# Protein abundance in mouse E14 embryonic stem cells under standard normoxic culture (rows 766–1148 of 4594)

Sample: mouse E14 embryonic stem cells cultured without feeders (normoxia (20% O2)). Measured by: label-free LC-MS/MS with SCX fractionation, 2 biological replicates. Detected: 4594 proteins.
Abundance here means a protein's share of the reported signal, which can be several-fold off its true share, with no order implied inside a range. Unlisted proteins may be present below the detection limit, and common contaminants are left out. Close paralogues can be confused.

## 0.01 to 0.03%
Apoptotic chromatin condensation inducer in the nucleus (Acin1) [Q9JIX8]
Cytosolic acyl coenzyme A thioester hydrolase (Acot7) [Q91V12]
Low molecular weight phosphotyrosine protein phosphatase (Acp1) [Q9D358]
Adenosine kinase (Adk) [P55264]
Proteasomal ubiquitin receptor ADRM1 (Adrm1) [Q9JKV1]
ATPase family gene 2 protein homolog A (Afg2a) [Q3UMC0]
Alkyldihydroxyacetonephosphate synthase, peroxisomal (Agps) [Q8C0I1]
Protein ELYS (Ahctf1) [Q8CJF7]
Apoptosis-inducing factor 1, mitochondrial (Aifm1) [Q9Z0X1]
Delta-1-pyrroline-5-carboxylate synthase (Aldh18a1) [Q9Z110]
Annexin A6 (Anxa6) [P14824]
AP-2 complex subunit alpha-2 (Ap2a2) [P17427]
Adenine phosphoribosyltransferase (Aprt) [P08030]
Coatomer subunit delta (Arcn1) [Q5XJY5]
ADP-ribosylation factor 1 (Arf1/Arf3/Arf2) [P84078]
AT-rich interactive domain-containing protein 1A (Arid1a) [A2BH40]
Actin-related protein 2/3 complex subunit 3 (Arpc3) [Q9JM76]
Set1/Ash2 histone methyltransferase complex subunit ASH2 (Ash2l) [Q91X20]
ATP synthase F(1) complex subunit gamma, mitochondrial (Atp5f1c) [Q91VR2]
ATP synthase F(0) complex subunit e, mitochondrial (Atp5me) [Q06185]
ATP synthase F(0) complex subunit f, mitochondrial (Atp5mf) [P56135]
ATP synthase F(0) complex subunit g, mitochondrial (Atp5mg) [Q9CPQ8]
V-type proton ATPase catalytic subunit A (Atp6v1a) [P50516]
Ataxin-10 (Atxn10) [P28658]
Brain acid soluble protein 1 (Basp1) [Q91XV3]
Apoptosis regulator BAX (Bax) [Q07813]
Bcl-2-associated transcription factor 1 (Bclaf1) [Q8K019]
Dual E2 ubiquitin-conjugating enzyme/E3 ubiquitin-protein ligase BIRC6 (Birc6) [O88738]
BolA-like protein 2 (Bola2) [Q8BGS2]
Ribosome biogenesis protein BOP1 (Bop1) [P97452]
Transcription factor BTF3 homolog 4 (Btf3l4) [Q9CQH7]
Protein BUD31 homolog (Bud31) [Q6PGH1]
Calumenin (Calu) [O35887]
G2/mitotic-specific cyclin-B1 (Ccnb1) [P24860]
Cyclin-dependent kinase 11B (Cdk11b) [P24788]
CCAAT/enhancer-binding protein zeta (Cebpz) [P53569]
CUGBP Elav-like family member 1 (Celf1) [P28659]
Craniofacial development protein 1 (Cfdp1) [O88271]
Calcium homeostasis endoplasmic reticulum protein (Cherp) [Q8CGZ0]
Charged multivesicular body protein 4b (Chmp4b) [Q9D8B3]
Chloride intracellular channel protein 4 (Clic4) [Q9QYB1]
Methylosome subunit pICln (Clns1a) [Q61189]
Clathrin light chain A (Clta) [O08585]
CCR4-NOT transcription complex subunit 1 (Cnot1) [Q6ZQ08]
Coatomer subunit beta (Copb1) [Q9JIF7]
Coatomer subunit gamma-1 (Copg1) [Q9QZE5]
COP9 signalosome complex subunit 3 (Cops3) [O88543]
COP9 signalosome complex subunit 5 (Cops5) [O35864]
Cytochrome c oxidase subunit 5B, mitochondrial (Cox5b) [P19536]
Cytochrome c oxidase subunit 6B1 (Cox6b1) [P56391]
Crk-like protein (Crkl) [P47941]
Dihydropyrimidinase-related protein 1 (Crmp1) [P97427]
Cysteine and glycine-rich protein 2 (Csrp2) [P97314]
Cleavage stimulation factor subunit 2 tau variant (Cstf2t) [Q8C7E9]
Transcriptional repressor CTCF (Ctcf) [Q61164]
Catenin beta-1 (Ctnnb1) [Q02248]
Beta-catenin-like protein 1 (Ctnnbl1) [Q9CWL8]
Catenin delta-1 (Ctnnd1) [P30999]
RNA polymerase-associated protein CTR9 homolog (Ctr9) [Q62018]
NADH-cytochrome b5 reductase 3 (Cyb5r3) [Q9DCN2]
m7GpppX diphosphatase (Dcps) [Q9DAR7]
Dynactin subunit 2 (Dctn2) [Q99KJ8]
D-dopachrome decarboxylase (Ddt) [O35215]
Probable ATP-dependent RNA helicase DDX20 (Ddx20) [Q9JJY4]
Probable ATP-dependent RNA helicase DDX23 (Ddx23) [D3Z0M9]
ATP-dependent RNA helicase DDX24 (Ddx24) [Q9ESV0]
ATP-dependent RNA helicase DDX3Y (Ddx3y) [Q62095]
DnaJ homolog subfamily C member 2 (Dnajc2) [P54103]
DnaJ homolog subfamily C member 8 (Dnajc8) [Q6NZB0]
DnaJ homolog subfamily C member 9 (Dnajc9) [Q91WN1]
Dynamin-1-like protein (Dnm1l) [Q8K1M6]
Deoxynucleotidyltransferase terminal-interacting protein 2 (Dnttip2) [Q8R2M2]
Thymidylate kinase (Dtymk) [P97930]
Cytoplasmic dynein 1 light intermediate chain 1 (Dync1li1) [Q8R1Q8]
Probable rRNA-processing protein EBP2 (Ebna1bp2) [Q9D903]
Enhancer of mRNA-decapping protein 4 (Edc4) [Q3UJB9]
Endothelial differentiation-related factor 1 (Edf1) [Q9JMG1]
Polycomb protein EED (Eed) [Q921E6]
Translation initiation factor eIF2B subunit gamma (Eif2b3) [B1AUN2]
Eukaryotic translation initiation factor 4E (Eif4e) [P63073]
Eukaryotic translation initiation factor 4E-binding protein 1 (Eif4ebp1) [Q60876]
Eukaryotic translation initiation factor 6 (Eif6) [O55135]
Elongin-C (Eloc) [P83940]
Elongator complex protein 1 (Elp1) [Q7TT37]
Ephrin type-A receptor 2 (Epha2) [Q03145]
Endoplasmic reticulum resident protein 29 (Erp29) [P57759]
ESF1 homolog (Esf1) [Q3V1V3]
Electron transfer flavoprotein subunit beta (Etfb) [Q9DCW4]
RNA-binding protein EWS (Ewsr1) [Q61545]
Exosome complex component 10 (Exosc10) [P56960]
Soluble lamin-associated protein of 75 kDa (Fam169a) [Q5XG69]
Protein FAM98B (Fam98b) [Q80VD1]
Neutral alpha-glucosidase AB (Ganab) [Q8BHN3]
Transcriptional repressor p66 alpha (Gatad2a) [Q8CHY6]
Glycine cleavage system H protein, mitochondrial (Gcsh) [Q91WK5]
Elongation factor G, mitochondrial (Gfm1) [Q8K0D5]
Glycine dehydrogenase (decarboxylating), mitochondrial (Gldc) [Q91W43]
Glutamine synthetase (Glul) [P15105]
Nucleolar GTP-binding protein 2 (Gnl2) [Q99LH1]
Guanine nucleotide-binding protein-like 3-like protein (Gnl3l) [Q6PGG6]
Glutathione peroxidase 1 (Gpx1) [P11352]
Phospholipid hydroperoxide glutathione peroxidase GPX4 (Gpx4) [O70325]
Glyoxylate reductase/hydroxypyruvate reductase (Grhpr) [Q91Z53]
Glutathione S-transferase Mu 1 (Gstm1) [P10649]
Glutathione S-transferase omega-1 (Gsto1) [O09131]
General transcription factor IIF subunit 1 (Gtf2f1) [Q3THK3]
Histone H2A type 2-C (H2ac20/Hist2h2aa1) [Q64523]
Histone acetyltransferase type B catalytic subunit (Hat1) [Q8BY71]
Probable E3 ubiquitin-protein ligase HERC4 (Herc4) [Q6PAV2]
Heme oxygenase 1 (Hmox1) [P14901]
3-hydroxyacyl-CoA dehydrogenase type-2 (Hsd17b10) [O08756]
Peroxisomal multifunctional enzyme type 2 (Hsd17b4) [P51660]
Heat shock 70 kDa protein 14 (Hspa14) [Q99M31]
HSPB1-associated protein 1 (Hspbap1) [Q8BK58]
E3 ubiquitin-protein ligase HUWE1 (Huwe1) [Q7TMY8]
Insulin-degrading enzyme (Ide) [Q9JHR7]
Isocitrate dehydrogenase [NADP], mitochondrial (Idh2) [P54071]
Isocitrate dehydrogenase [NAD] subunit alpha, mitochondrial (Idh3a) [Q9D6R2]
Protein Red (Ik) [Q9Z1M8]
Importin-9 (Ipo9) [Q91YE6]
Integrin beta-1 (Itgb1) [P09055]
Inosine triphosphate pyrophosphatase (Itpa) [Q9D892]
Jupiter microtubule associated homolog 2 (Jpt2) [Q6PGH2]
Lysine-specific demethylase 3A (Kdm3a) [Q6PCM1]
KH domain-containing, RNA-binding, signal transduction-associated protein 1 (Khdrbs1) [Q60749]
Kinesin-like protein KIF11 (Kif11) [Q6P9P6]
Kinesin-like protein KIF2C (Kif2c) [Q922S8]
Importin subunit alpha-3 (Kpna4) [O35343]
Importin subunit alpha-7 (Kpna6) [O35345]
KRR1 small subunit processome component homolog (Krr1) [Q8BGA5]
La ribonucleoprotein 4 (Larp4) [A0A2R8W6Y5]
L-lactate dehydrogenase B chain (Ldhb) [P16125]
Lon protease homolog, mitochondrial (Lonp1) [Q8CGK3]
Leucine-rich repeat-containing protein 47 (Lrrc47) [Q505F5]
U6 snRNA-associated Sm-like protein LSm2 (Lsm2) [O35900]
Leukotriene A-4 hydrolase (Lta4h) [P24527]
Protein LTV1 homolog (Ltv1) [Q6NSQ7]
Luc7-like protein 3 (Luc7l3) [Q5SUF2]
Cell growth-regulating nucleolar protein (Lyar) [Q08288]
Core histone macro-H2A.1 (Macroh2a1) [Q9QZQ8]
Protein mago nashi homolog (Magoh/Magohb) [P61327]
Protein MAK16 homolog (Mak16) [Q8BGS0]
Mesencephalic astrocyte-derived neurotrophic factor (Manf) [Q9CXI5]
MARCKS-related protein (Marcksl1) [P28667]
Mini-chromosome maintenance complex-binding protein (Mcmbp) [Q8R3C0]
Malignant T-cell-amplified sequence 1 (Mcts1) [Q9DB27]
Mediator of DNA damage checkpoint protein 1 (Mdc1) [Q5PSV9]
NAD-dependent malic enzyme, mitochondrial (Me2) [Q99KE1]
Methionine aminopeptidase 1 (Metap1) [Q8BP48]
Protein MIX23 (Mix23) [Q8R3Q6]
MORC family CW-type zinc finger protein 3 (Morc3) [F7BJB9]
U3 small nucleolar ribonucleoprotein protein MPP10 (Mphosph10) [Q810V0]
MORF4 family-associated protein 1 (Mrfap1) [Q9CQL7]
Protein misato homolog 1 (Msto1) [Q2YDW2]
Metastasis-associated protein MTA1 (Mta1) [Q8K4B0]
Myotrophin (Mtpn) [P62774]
MYG1 exonuclease (Myg1) [Q9JK81]
N-alpha-acetyltransferase 15, NatA auxiliary subunit (Naa15) [Q80UM3]
N-acetylneuraminate-9-phosphate synthase (Nans) [Q99J77]
Nucleosome assembly protein 1-like 4 (Nap1l4) [Q78ZA7]
Alpha-soluble NSF attachment protein (Napa) [Q9DB05]
RNA cytidine acetyltransferase (Nat10) [Q8K224]
Condensin complex subunit 1 (Ncapd2) [Q8K2Z4]
Non-SMC condensin I complex, subunit G (Ncapg) [E9PWG6]
Cytochrome c oxidase subunit NDUFA4 (Ndufa4) [Q62425]
NADH-ubiquinone oxidoreductase 75 kDa subunit, mitochondrial (Ndufs1) [Q91VD9]
NADH dehydrogenase [ubiquinone] flavoprotein 1, mitochondrial (Ndufv1) [Q91YT0]
NADH:ubiquinone oxidoreductase core subunit V3 (Ndufv3) [Q3U422]
Na(+)/H(+) exchange regulatory cofactor NHE-RF1 (Nherf1) [P70441]
H/ACA ribonucleoprotein complex subunit 2 (Nhp2) [Q9CRB2]
60S ribosome subunit biogenesis protein NIP7 homolog (Nip7) [Q9CXK8]
Notchless protein homolog 1 (Nle1) [Q8VEJ4]
Glycylpeptide N-tetradecanoyltransferase 1 (Nmt1) [O70310]
RNA-binding protein NOB1 (Nob1) [Q8BW10]
H/ACA ribonucleoprotein complex subunit 3 (Nop10) [Q9CQS2]
Nucleolar protein 14 (Nop14) [Q8R3N1]
Nardilysin (Nrdc) [Q8BHG1]
NudC domain-containing protein 2 (Nudcd2) [Q9CQ48]
Nucleoporin 205 (Nup205) [B9EJ54]
Nuclear pore complex protein Nup214 (Nup214) [Q80U93]
Nuclear RNA export factor 1 (Nxf1) [Q99JX7]
2-oxoglutarate dehydrogenase complex component E1 (Ogdh) [Q60597]
Serine/threonine-protein kinase OSR1 (Oxsr1) [Q6P9R2]
Prefoldin subunit 1 (Pfdn1) [Q9CWM4]
ATP-dependent 6-phosphofructokinase, liver type (Pfkl) [P12382]
ATP-dependent 6-phosphofructokinase, platelet type (Pfkp) [Q9WUA3]
6-phosphogluconolactonase (Pgls) [Q9CQ60]
PHD finger-like domain-containing protein 5A (Phf5a) [P83870]
Peptidyl-prolyl cis-trans isomerase NIMA-interacting 1 (Pin1) [Q9QUR7]
Phosphatidylinositol transfer protein beta isoform (Pitpnb) [P53811]
Plectin (Plec) [Q9QXS1]
Perilipin-3 (Plin3) [Q9DBG5]
Polymerase delta-interacting protein 3 (Poldip3) [Q8BG81]
DNA-directed RNA polymerase I subunit RPA1 (Polr1a) [O35134]
DNA-directed RNA polymerases I and III subunit RPAC1 (Polr1c) [P52432]
DNA-directed RNA polymerases I, II, and III subunit RPABC1 (Polr2e) [Q80UW8]
Processing of precursor 1, ribonuclease P/MRP family, (S. cerevisiae) (Pop1) [Q9D4G5]
POU domain, class 5, transcription factor 1 (Pou5f1) [P20263]
Amidophosphoribosyltransferase (Ppat) [Q8CIH9]
Peptidyl-prolyl cis-trans isomerase H (Ppih) [Q9D868]
Peptidyl-prolyl cis-trans isomerase-like 1 (Ppil1) [Q9D0W5]
Protein phosphatase 1 regulatory subunit 12A (Ppp1r12a) [Q9DBR7]
Protein phosphatase 1 regulatory subunit 14B (Ppp1r14b) [Q62084]
Serine/threonine-protein phosphatase 2A catalytic subunit alpha isoform (Ppp2ca) [P63330]
Serine/threonine-protein phosphatase 2A 65 kDa regulatory subunit A beta isoform (Ppp2r1b) [Q7TNP2]
Serine/threonine-protein phosphatase 2A 55 kDa regulatory subunit B alpha isoform (Ppp2r2a) [Q6P1F6]
Serine/threonine-protein phosphatase 2A 56 kDa regulatory subunit (Ppp2r5d) [Q91V89]
Serine/threonine-protein phosphatase 4 regulatory subunit 2 (Ppp4r2) [Q0VGB7]
Serine/threonine-protein phosphatase 5 (Ppp5c) [Q60676]
Peptidylprolyl isomerase domain and WD repeat-containing protein 1 (Ppwd1) [Q8CEC6]
Glucosidase 2 subunit beta (Prkcsh) [O08795]
U4/U6 small nuclear ribonucleoprotein Prp3 (Prpf3) [Q922U1]
Pre-mRNA-processing factor 6 (Prpf6) [Q91YR7]
Phosphoribosyl pyrophosphate synthase-associated protein 1 (Prpsap1) [Q9D0M1]
Prosaposin (Psap) [Q61207]
Proteasome subunit beta type-2 (Psmb2) [Q9R1P3]
Proteasome subunit beta type-4 (Psmb4) [P99026]
Proteasome subunit beta type-5 (Psmb5) [O55234]
26S proteasome non-ATPase regulatory subunit 14 (Psmd14) [O35593]
26S proteasome non-ATPase regulatory subunit 2 (Psmd2) [Q8VDM4]
26S proteasome non-ATPase regulatory subunit 5 (Psmd5) [Q8BJY1]
26S proteasome non-ATPase regulatory subunit 8 (Psmd8) [Q9CX56]
Proteasome assembly chaperone 1 (Psmg1) [Q9JK23]
Partner of Y14 and mago (Pym1) [Q8CHP5]
Ras-related protein Rab-11B (Rab11b/Rab11a) [P46638]
UV excision repair protein RAD23 homolog B (Rad23b) [P54728]
Ran-binding protein 3 (Ranbp3) [Q9CT10]
RNA-binding protein 12B-B (Rbm12b2) [Q66JV4]
RNA-binding protein 14 (Rbm14) [Q8C2Q3]
Splicing factor 45 (Rbm17) [Q8JZX4]
Probable RNA-binding protein 19 (Rbm19) [Q8R3C6]
RNA-binding protein 26 (Rbm26) [E9PUF4]
RNA-binding protein 28 (Rbm28) [Q8CGC6]
Recombining binding protein suppressor of hairless (Rbpj) [P31266]
Replication factor C subunit 1 (Rfc1) [P35601]
Replication factor C subunit 4 (Rfc4) [Q99J62]
Transforming protein RhoA (Rhoa) [Q9QUI0]
RNA-binding protein with serine-rich domain 1 (Rnps1) [Q99M28]
Replication protein A 32 kDa subunit (Rpa2) [Q62193]
Replication protein A 14 kDa subunit (Rpa3) [Q9CQ71]
RNA polymerase II-associated protein 3 (Rpap3) [Q9D706]
Regulation of nuclear pre-mRNA domain-containing protein 1B (Rprd1b) [Q9CSU0]
Small ribosomal subunit protein uS14 (Rps29) [P62274]
Ribosomal protein S6 kinase alpha-1 (Rps6ka1) [P18653]
Ribosome-binding protein 1 (Rrbp1) [Q99PL5]
Ribosomal RNA-processing protein 7 homolog A (Rrp7a) [Q9D1C9]
Reticulon-4 (Rtn4) [Q99P72]
RNA transcription, translation and transport factor protein (RTRAF) [Q9CQE8]
U4/U6.U5 tri-snRNP-associated protein 1 (Sart1) [Q9Z315]
Ribosome maturation protein SBDS (Sbds) [P70122]
Succinate dehydrogenase [ubiquinone] iron-sulfur subunit, mitochondrial (Sdhb) [Q9CQA3]
Selenide, water dikinase 1 (Sephs1) [Q8BH69]
Septin-9 (Septin9) [Q80UG5]
Splicing factor 3A subunit 2 (Sf3a2) [Q62203]
Splicing factor 3B subunit 4 (Sf3b4) [Q8QZY9]
Splicing factor 3B subunit 6 (Sf3b6) [P59708]
Small glutamine-rich tetratricopeptide repeat-containing protein alpha (Sgta) [Q8BJU0]
Endophilin-A2 (Sh3gl1) [Q62419]
Paired amphipathic helix protein Sin3a (Sin3a) [Q60520]
Superkiller complex protein 8 (Skic8) [Q9ERF3]
ADP/ATP translocase 1 (Slc25a4) [P48962]
SAFB-like transcription modulator (Sltm) [Q8CH25]
SWI/SNF-related matrix-associated actin-dependent regulator of chromatin subfamily A containing DEAD/H box 1 (Smarcad1) [Q04692]
Structural maintenance of chromosomes protein 4 (Smc4) [Q8CG47]
Structural maintenance of chromosomes flexible hinge domain-containing protein 1 (Smchd1) [Q6P5D8]
Survival of motor neuron-related-splicing factor 30 (Smndc1) [Q8BGT7]
WD40 repeat-containing protein SMU1 (Smu1) [Q3UKJ7]
U5 small nuclear ribonucleoprotein 40 kDa protein (Snrnp40) [Q6PE01]
U1 small nuclear ribonucleoprotein C (Snrpc) [Q62241]
Small nuclear ribonucleoprotein E (Snrpe) [P62305]
Small nuclear ribonucleoprotein F (Snrpf) [P62307]
SNW domain-containing protein 1 (Snw1) [Q9CSN1]
Sorting nexin-2 (Snx2) [Q9CWK8]
Superoxide dismutase [Mn], mitochondrial (Sod2) [P09671]
Protein SON (Son) [Q9QX47]
Signal recognition particle subunit SRP54 (Srp54) [P14576]
Signal recognition particle subunit SRP72 (Srp72) [F8VQC1]
Serine/arginine repetitive matrix protein 1 (Srrm1) [Q52KI8]
Serine and arginine-rich splicing factor 11 (Srsf11) [Q3UIX4]
Serine/arginine-rich splicing factor 5 (Srsf5) [O35326]
Stomatin-like protein 2, mitochondrial (Stoml2) [Q99JB2]
Succinate--CoA ligase [ADP/GDP-forming] subunit alpha, mitochondrial (Suclg1) [Q9WUM5]
Small ubiquitin-related modifier 2 (Sumo2) [P61957]
Transcription elongation factor SPT6 (Supt6h) [Q62383]
DNA repair protein SWI5 homolog (Swi5) [Q8K3D3]
Transgelin-2 (Tagln2) [Q9WVA4]
Transferrin receptor protein 1 (Tfrc) [Q62351]
THO complex subunit 1 (Thoc1) [Q8R3N6]
THUMP domain-containing protein 1 (Thumpd1) [Q99J36]
Nucleolysin TIAR (Tial1) [P70318]
Tight junction protein 1 (Tjp1) [P39447]
Tensin-3 (Tns3) [Q5SSZ5]
Mitochondrial import receptor subunit TOM40 homolog (Tomm40) [Q9QYA2]
Tumor protein D52 (Tpd52) [Q62393]
Targeting protein for Xklp2 (Tpx2) [A2APB8]
E3 ubiquitin/ISG15 ligase TRIM25 (Trim25) [Q61510]
Multifunctional methyltransferase subunit TRM112-like protein (Trmt112) [Q9DCG9]
CCA tRNA nucleotidyltransferase 1, mitochondrial (Trnt1) [Q8K1J6]
Tubulin alpha-1C chain (Tuba1c) [P68373]
Tubulin beta-3 chain (Tubb3) [Q9ERD7]
Thioredoxin domain-containing protein 5 (Txndc5) [Q91W90]
Ubiquitin-conjugating enzyme E2 D2 (Ube2d2/Ube2d3) [P62838]
NEDD8-conjugating enzyme Ubc12 (Ube2m) [P61082]
E3 ubiquitin-protein ligase UBR4 (Ubr4) [A2AN08]
E3 ubiquitin-protein ligase UBR5 (Ubr5) [Q80TP3]
Putative E3 ubiquitin-protein ligase UBR7 (Ubr7) [Q8BU04]
Ubiquitin carboxyl-terminal hydrolase isozyme L5 (Uchl5) [Q9WUP7]
Ubiquitin-fold modifier 1 (Ufm1) [P61961]
Cytochrome b-c1 complex subunit 7 (Uqcrb) [Q9D855]
Ubiquitin carboxyl-terminal hydrolase 15 (Usp15) [Q8R5H1]
Ubiquitin carboxyl-terminal hydrolase 9X (Usp9x) [P70398]
U3 small nucleolar RNA-associated protein 18 homolog (Utp18) [Q5SSI6]
Prefoldin subunit 3 (Vbp1) [P61759]
Vacuolar protein sorting-associated protein 35 (Vps35) [Q9EQH3]
Vacuolar protein sorting-associated protein 4B (Vps4b) [P46467]
WD repeat-containing protein 3 (Wdr3) [Q8BHB4]
WD repeat domain 36 (Wdr36) [Q3TA68]
WD repeat-containing protein 43 (Wdr43) [Q6ZQL4]
WD repeat-containing protein 46 (Wdr46) [Q9Z0H1]
WD repeat-containing protein 5 (Wdr5) [P61965]
X-ray repair cross-complementing protein 5 (Xrcc5) [P27641]
5'-3' exoribonuclease 2 (Xrn2) [Q9DBR1]
Y-box-binding protein 3 (Ybx3) [Q9JKB3]
YTH domain-containing family protein 2 (Ythdf2) [Q91YT7]
Zinc finger CCCH domain-containing protein 11A (Zc3h11a) [Q6NZF1]
Zinc finger CCCH domain-containing protein 15 (Zc3h15) [Q3TIV5]
Zinc finger CCHC domain-containing protein 8 (Zcchc8) [Q9CYA6]
Cytoplasmic 60S subunit biogenesis factor ZNF622 (Znf622) [Q91VY9]
Zinc finger protein 638 (Znf638) [Q61464]
Zinc finger protein 706 (Znf706) [Q9D115]

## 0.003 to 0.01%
3-ketoacyl-CoA thiolase A, peroxisomal (Acaa1a/Acaa1b) [Q921H8]
Activity-dependent neuroprotector homeobox protein (Adnp) [Q9Z103]
AP-2 complex subunit beta (Ap2b1) [Q9DBG3]
Pre-mRNA-splicing factor SPF27 (Bcas2) [Q9D287]
Cell division cycle and apoptosis regulator protein 1 (Ccar1) [Q8CH18]
Mitochondrial intermembrane space import and assembly protein 40 (Chchd4) [Q8VEA4]
Chloride intracellular channel protein 1 (Clic1) [Q9Z1Q5]
Clustered mitochondria protein homolog (Cluh) [Q5SW19]
Cleavage and polyadenylation specificity factor subunit 2 (Cpsf2) [O35218]
Protein diaphanous homolog 1 (Diaph1) [O08808]
Dynamin-2 (Dnm2) [P39054]
Zinc phosphodiesterase ELAC protein 2 (Elac2) [Q80Y81]
Fatty acid-binding protein, heart (Fabp3) [P11404]
Filamin-binding LIM protein 1 (Fblim1) [Q71FD7]
Granule associated Rac and RHOG effector 1 (Garre1) [Q8C5X1]
Glutamine--fructose-6-phosphate aminotransferase [isomerizing] 2 (Gfpt2) [Q9Z2Z9]
Cytokine-like nuclear factor N-PAC (Glyr1) [Q922P9]
High mobility group protein HMG-I/HMG-Y (Hmga1) [P17095]
Very-long-chain 3-oxoacyl-CoA reductase (Hsd17b12) [O70503]
Isocitrate dehydrogenase (Idh3b) [Q91VA7]
Lysine-specific demethylase 5B (Kdm5b) [Q80Y84]
Kinesin-like protein KIF22 (Kif22) [Q3V300]
Laminin subunit gamma-1 (Lamc1) [P02468]
Delta(14)-sterol reductase LBR (Lbr) [Q3U9G9]
LINE-1 retrotransposable element ORF1 protein (Lire1) [P11260]
Microtubule-associated protein 1B (Map1b) [P14873]
Nucleus accumbens-associated protein 1 (Nacc1) [Q7TSZ8]
Nuclear cap-binding protein subunit 1 (Ncbp1) [Q3UYV9]
Nuclear pore complex protein Nup54 (Nup54) [Q8BTS4]
OTU domain-containing protein 4 (Otud4) [B2RRE7]
Protein PML (Pml) [Q60953]
Proteasome subunit beta type-6 (Psmb6) [Q60692]
Double-strand-break repair protein rad21 homolog (Rad21) [Q61550]
Ras-related protein Rap-1b (Rap1b) [Q99JI6]
Radixin (Rdx) [P26043]
Protein SDA1 homolog (Sdad1) [Q80UZ2]
Protein SEC13 homolog (Sec13) [Q9D1M0]
Serpin B6 (Serpinb6) [Q60854]
Swi5-dependent recombination DNA repair protein 1 homolog (Sfr1) [Q8BP27]
SWI/SNF-related matrix-associated actin-dependent regulator of chromatin subfamily D member 1 (Smarcd1) [Q61466]
Signal recognition particle 9 kDa protein (Srp9) [P49962]
Succinate--CoA ligase [ADP-forming] subunit beta, mitochondrial (Sucla2) [Q9Z2I9]
Transducin beta-like protein 3 (Tbl3) [Q8C4J7]
Transcription elongation factor A protein 3 (Tcea3) [P23881]
Mitochondrial import inner membrane translocase subunit Tim8 A (Timm8a1) [Q9WVA2]
E3 ubiquitin-protein ligase TRIM71 (Trim71) [Q1PSW8]
Elongation factor Ts, mitochondrial (Tsfm) [Q9CZR8]
Tubulin alpha-4A chain (Tuba4a) [P68368]
Twinfilin-1 (Twf1) [Q91YR1]
Ubiquitin-conjugating enzyme E2 S (Ube2s) [Q921J4]
Ubiquitin domain-containing protein UBFD1 (Ubfd1) [Q78JW9]
UBX domain-containing protein 1 (Ubxn1) [Q922Y1]
Uridine-cytidine kinase 2 (Uck2) [Q99PM9]